**Sus scrofa GOLGA2 Uncharacterized protein**

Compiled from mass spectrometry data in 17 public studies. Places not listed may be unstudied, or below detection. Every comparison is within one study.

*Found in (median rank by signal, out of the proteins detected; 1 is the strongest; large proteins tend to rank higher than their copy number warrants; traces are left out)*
endometrium; #830 of 5100 (1 study)
pituitary gland; #1500 of 6400 (1 study)
ileum; #1100 of 3300 (1 study)
granulosa cells; #1200 of 3700 (2 studies, 630 to 1700)
pancreas; #1700 of 6500 (2 studies, 1400 to 1900)
stomach pylorus; #1400 of 3000 (1 study)
stomach fundus; #1200 of 2400 (1 study)
pancreatic ductal organoids; #2300 of 8300 (1 study)
duodenum; #1600 of 3500 (1 study)
jejunum; #1600 of 3500 (1 study)
left atrium; #2100 of 5200 (1 study)
caudate nucleus; #2100 of 5100 (1 study)
liver; #2200 of 5600 (1 study)
right ventricle; #2100 of 5000 (1 study)
left ventricle; #2100 of 5000 (1 study)
right atrium; #2200 of 5200 (1 study)
proximal colon; #1900 of 3500 (1 study)
kidney; #2000 of 3300 (1 study)
cecum; #2100 of 3500 (1 study)
anterior pituitary cells; #2900 of 6400 (1 study)
lung; #2500 of 4600 (1 study)
cerebral cortex; #3100 of 4600 (1 study)
lung; #3900 of 6100 (1 study)

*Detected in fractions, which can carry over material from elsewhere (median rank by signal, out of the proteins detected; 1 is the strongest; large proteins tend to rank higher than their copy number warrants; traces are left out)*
seminal plasma, extracellular vesicles; #370 of 1700 (1 study)

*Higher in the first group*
Duchenne muscular dystrophy model (DMD exon 52 deletion) vs wild type — skeletal muscle (tibialis cranialis) of 3.5-month-old pigs — 1.8-fold (n=3)